**ACTC1 (Actin alpha cardiac muscle 1) in Felis catus**

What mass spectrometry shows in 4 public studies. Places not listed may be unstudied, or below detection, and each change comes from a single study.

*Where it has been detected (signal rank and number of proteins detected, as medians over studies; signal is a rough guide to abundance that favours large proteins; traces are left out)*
  skeletal muscle | #2 of 2100 (1 study)
  heart | #2 of 530 (1 study)
  connective tissue | #35 of 1800 (1 study)
  renal medulla | #75 of 2400 (1 study)
  renal cortex | #240 of 2600 (1 study)
  oocytes | #640 of 3200 (1 study)